== Homo sapiens CDH17 (Cadherin-17) ==

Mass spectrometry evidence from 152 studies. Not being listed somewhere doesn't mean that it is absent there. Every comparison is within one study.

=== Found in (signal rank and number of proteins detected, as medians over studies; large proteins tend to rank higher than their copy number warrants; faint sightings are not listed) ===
• colon goblet cells; #74 of 6800 (1 study)
• intestinal organoid monolayers (Homo sapiens with microbial community); #82 of 6300 (1 study)
• colon mucosa; #92 of 3700 (4 studies, 45 to 140)
• GP2d cells; #160 of 6200 (1 study)
• transplanted colon organoids; #140 of 4700 (1 study)
• ileum; #130 of 3500 (1 study)
• intestine; #110 of 2400 (2 studies, 71 to 160)
• colorectal adenoma; #200 of 5200 (2 studies, 130 to 260)
• LS1034 cells; #250 of 7900 (1 study)
• colorectal tumor; #200 of 4000 (5 studies, 150 to 440)
• colon; #220 of 4300 (9 studies, middle half 170 to 270)
• ileal surface epithelium; #110 of 1100 (1 study)
• AsPC-1 cells; #220 of 4000 (3 studies, 130 to 1200)
• HPAF-II cells; #190 of 2700 (1 study)
• colon organoids; #220 of 3300 (3 studies, 54 to 300)
• intestinal epithelial cell monolayers; #290 of 5500 (1 study)
• 3D intestinal model (Homo sapiens with Entamoeba histolytica); #140 of 1200 (1 study)
• jejunal mucosa; #340 of 6400 (1 study)
• pancreatic cancer cell lines; #270 of 3500 (1 study)
• jejunal enterocytes; #380 of 6200 (1 study)
• Caco-2 cells (Homo sapiens with Severe acute respiratory syndrome coronavirus 2); #360 of 5100 (4 studies, 130 to 440)
• 3D intestinal model; #180 of 1100 (1 study)
• stool microbiome (microbial community with Homo sapiens); #150 of 720 (1 study)
• H1944 cells; #290 of 2700 (1 study)
• municipal wastewater influent (microbial community with Homo sapiens); #540 of 9000 (1 study)
• Caco-2 cells; #400 of 3600 (6 studies, 70 to 950)
• enteroids; #540 of 6300 (1 study)
• ascending colon; #350 of 2300 (1 study)
• small intestine epithelium; #220 of 890 (1 study)
• terminal ileum; #300 of 1500 (1 study)
• rectal cancer; #510 of 4000 (1 study)
• Huh7 cells (Homo sapiens with SARS coronavirus); #650 of 6500 (1 study)
• feces; #210 of 610 (1 study)
• patient-derived tumoroids; #700 of 6600 (1 study)
• liver metastasis; #760 of 7000 (1 study)
• feces (microbial community with Homo sapiens); #120 of 170 (1 study)
• choroid plexus organoids; #760 of 6300 (1 study)
• gut microbiome (microbial community with Homo sapiens); #270 of 790 (1 study)
• proximal colon; #420 of 1600 (1 study)
• colorectal cancer organoids; #730 of 4600 (4 studies, 420 to 1200)
• distal colon; #460 of 1600 (1 study)
• TT cells; #1100 of 8100 (1 study)
• duodenum; #440 of 1300 (2 studies, 400 to 490)
• SW1463 cells; #1200 of 8600 (1 study)
• OE19 cells; #740 of 3200 (1 study)
• KM12L4a cells; #1100 of 5600 (1 study)
• gastric cancer cell lines; #1200 of 7500 (1 study)
• bile duct; #1000 of 4600 (1 study)
• urine; #740 of 2000 (5 studies, 460 to 1100)
• HCCLM3 cells; #1300 of 5800 (1 study)
• LS174T cells; #1300 of 4700 (2 studies, 670 to 1800)
• jejunal enteroids; #1500 of 6700 (1 study)
• pancreatic duct-like organoids; #1500 of 5200 (2 studies, 480 to 2500)
• metastatic pancreatic ductal adenocarcinoma tumor; #1900 of 7000 (1 study)
• KM12SM cells; #1800 of 6700 (1 study)
• stem cell-derived islets; #1600 of 4700 (1 study)
• ARPE-19 cells; #2100 of 8300 (1 study)
• Huh7 cells (Homo sapiens with Severe acute respiratory syndrome coronavirus 2); #1800 of 5900 (2 studies, 1000 to 2600)
• appendix; #1100 of 2000 (1 study)
• pancreas; #2000 of 6300 (2 studies, 1400 to 2700)
• Huh7 cells (Homo sapiens with MERS coronavirus); #2100 of 6900 (1 study)
• esophagus; #1800 of 4600 (2 studies, 1600 to 2000)
• iPSC-derived cardioids; #1900 of 4600 (1 study)
• Huh7 cells (Homo sapiens with Dengue virus); #1200 of 1800 (1 study)
• KM12C cells; #2400 of 6800 (1 study)
• LS180 cells; #3100 of 11000 (1 study)
• Huh7 cells; #2600 of 7400 (7 studies, 310 to 4700)
• pancreatic neuroendocrine neoplasm; #2700 of 7000 (1 study)
• DLD-1 cells; #2200 of 4600 (7 studies, 990 to 4400)
• KM12 cells; #2500 of 5500 (2 studies, 1200 to 3800)
• A549-ACE2 cells; #2700 of 6300 (1 study)
• pancreatic tumor epithelium; #2100 of 3200 (1 study)
• A549-ACE2 cells (Homo sapiens with Severe acute respiratory syndrome coronavirus 2); #3000 of 6300 (1 study)
• A549 cells (Homo sapiens with Influenza A virus); #3600 of 8600 (1 study)
• A549 cells; #3200 of 6500 (11 studies, middle half 2300 to 3700)
• JJN-3 cells; #3600 of 8400 (1 study)
• urinary bladder; #2700 of 4600 (1 study)
• AGS cells; #3300 of 6400 (2 studies, 3100 to 3400)
• pancreatic stellate cells; #2700 of 4200 (1 study)
• A549 cells (Homo sapiens with Simian adenovirus Y25 with Severe acute respiratory syndrome coronavirus 2); #3400 of 6400 (1 study)
• pancreatic tumor; #3800 of 8200 (2 studies, 3000 to 4600)
• HCT-15 cells; #3400 of 5900 (2 studies, 3300 to 3500)
• pancreatic stroma; #3300 of 5300 (1 study)
• exocrine pancreas parenchyma; #4000 of 5900 (1 study)
• 293T cells; #4600 of 7600 (1 study)
• 293T cells (Homo sapiens with Severe acute respiratory syndrome coronavirus 2); #4600 of 7600 (1 study)
• MIA PaCa-2 cells; #5000 of 8600 (1 study)
• A-498 cells; #4700 of 7400 (1 study)
• A549-hACE2 cells; #4500 of 6700 (1 study)
• HCT116 cells; #5900 of 11000 (1 study)
• A549-hACE2 cells (Homo sapiens with Severe acute respiratory syndrome coronavirus 2); #4700 of 6700 (1 study)

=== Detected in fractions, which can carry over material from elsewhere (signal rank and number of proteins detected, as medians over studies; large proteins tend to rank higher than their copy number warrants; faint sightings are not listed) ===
• Caco-2 cells, membranes; #12 of 2600 (1 study)
• LS1034 cells, culture medium; #34 of 5700 (1 study)
• AsPC-1 cells, culture medium; #26 of 1300 (1 study)
• pancreatic cancer cell lines, cell surface; #49 of 3600 (1 study)
• DiFi cells, supermeres; #40 of 1100 (2 studies, 7 to 74)
• pancreatic cancer cell lines, culture medium; #61 of 1800 (1 study)
• LoVo cells, culture medium; #90 of 2100 (1 study)
• colorectal cancer organoids, culture medium; #120 of 3700 (1 study)
• Caco-2 cells, culture medium; #93 of 2100 (2 studies, 90 to 96)
• Caco-2 cells, extracellular vesicles; #120 of 1700 (1 study)
• ARPE-19 cells, early endosomes; #180 of 2600 (1 study)
• wastewater, soluble fraction (Homo sapiens with Sus scrofa with Gallus gallus with Bos taurus with Rattus norvegicus with Mus musculus); #140 of 620 (1 study)
• DiFi cells, extracellular nanoparticles; #200 of 1300 (1 study)
• LoVo cells, extracellular vesicles; #280 of 2000 (1 study)
• appendix, lysosome-enriched fraction; #350 of 2100 (1 study)
• ARPE-19 cells, late endosomes; #410 of 2400 (1 study)
• ARH-77 cells, cell surface; #420 of 2500 (1 study)
• ARPE-19 cells, extracellular vesicles; #420 of 1700 (1 study)
• AMO-1 cells, cell surface; #540 of 2400 (2 studies, 440 to 630)
• KM12L4a cells, culture medium; #590 of 2700 (1 study)

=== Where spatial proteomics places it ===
• mitochondrion (UniProt gives cell membrane); NCI-H2009 cells

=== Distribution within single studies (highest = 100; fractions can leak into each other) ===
• large intestine cancer cell lines 100, liver cancer cell lines 26, stomach cancer cell lines 20, kidney cancer cell lines 9, down to thyroid cancer cells 3
• TT cells 100
• Caco-2 cells membranes 100
• HuH-6 cells 100, HuH-1 cells 26, Huh7 cells 2, PLC/PRF/5 cells 1, down to HLF cells 1
• AsPC-1 cells 100, SW1990 cells 1
• Huh-6 cells 100, HuH-1 cells 26, Huh7 cells 2, PLC/PRF/5 cells 1, down to HLF cells 1
• terminal ileum 100, proximal colon 59, distal colon 46

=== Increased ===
• human A549 lung adenocarcinoma cells expressing ACE2 and H2B-mRFP, infected with SARS-CoV-2 | MDM2 knockout vs non-targeting control, both infected with SARS-CoV-2 | 1.8x (n=4)
• human A549 lung adenocarcinoma cells | bleomycin (60 ug/mL, 72 h) vs DMSO control | 2x (n=5)
• human A549-hACE2 cells | UNC0642 vs DMSO, SARS-CoV-2 infected | 1.4x (n=2)
• human Calu-3 cells | SARS-CoV-2 infection (24 h) vs mock | 1.4x (n=3)
• differentiated epithelial cells of human colon organoids grown in vitro vs stem cells of human colon organoids grown in vitro | differentiated cells vs stem cells | 2.3x (n=3)
• newly synthesized secreted proteins in culture medium of patient-derived colon organoids | microsatellite stable colorectal cancer vs healthy colon | 8.8x (n=3)
• human colorectal cancer patient-derived organoid cells | IKKα knockout vs wild type | 2.4x (n=3)
• microdissected parenchymal regions of pancreas from pancreatic ductal adenocarcinoma patients | neoplastic parenchyma vs histologically healthy acinar parenchyma | 5.2x (n=9)
• stool from people with a positive fecal immunochemical test | colorectal cancer vs no lesion | 1.8x (n=46)
• human H1944 lung adenocarcinoma cells grown after hormone deprivation | hydrocortisone (2.75 µM, 48 h) vs vehicle | 1.8x (n=3)
• human jejunal enteroids derived from adult stem cells | basal-out suspension culture vs Matrigel culture, both in differentiation medium for 6 days | 5.1x (n=4)
• pancreatic cells differentiated in vitro from human embryonic stem cell line HUES8 | day 59 duct-like organoids vs day 13 pancreatic progenitors | 6.5x (n=3)

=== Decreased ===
• extracellular vesicles isolated from human amniotic fluid | term vs second trimester gestation | quantified only in Second trimester (n=6)
• ascending colon biopsies from pediatric patients | ulcerative colitis affected area vs control | 2.9x (n=30)
• extracellular vesicles isolated from the interstitium of human colon tissue | colon tumour vs non-tumour mucosa | 2.6x (n=10)
• colorectal carcinoma tissue vs colorectal adenoma tissue | colorectal cancer vs adenoma | 1.7x (n=30)
• human HCCLM3 hepatocellular carcinoma cells | TGFB1 (10 ng/mL, 48 h) vs untreated | 3.9x (n=3)
• human Huh7 hepatoma cells | MERS-CoV infection (24 h) vs mock | 2x (n=3)
• intestinal biopsies (ileum or colon) from newly diagnosed, treatment-naive patients and healthy controls | Crohn's disease vs healthy control | 1.8x (n=67)
• early-stage non-small cell lung cancer tumours | squamous cell carcinoma vs adenocarcinoma | 1.5x (n=32)

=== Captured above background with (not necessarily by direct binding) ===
• anti-HA pull-downs from human A549 cells expressing HA-tagged viral proteins | HA-SARS-CoV-2 ORF3 pull-down vs control pull-down | quantified only in SARS2 ORF3 (n=4)
• anti-FLAG pull-downs from human Huh7 cells expressing FLAG-tagged dengue virus envelope protein | wild-type envelope pull-down vs control pull-down | 8x (n=3)
• NeutrAvidin pull-downs from polarized human T84 cell monolayers on transwell inserts | basolateral biotinylated pull-down vs non-biotinylated background | 13x (n=4)

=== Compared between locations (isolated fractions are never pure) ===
• conditioned medium of human DiFi colorectal cancer cells | supermeres vs extracellular vesicle pellet, 2D culture | 5.9x higher (n=3)
• conditioned medium of human DiFi colorectal cancer cells | supermeres vs extracellular vesicle pellet, 3D culture | 5x higher (n=3)
• conditioned medium of human DiFi colorectal cancer cells grown in a 3D hollow-fiber bioreactor | non-vesicular fraction vs small EVs | 6.5x lower (n=4)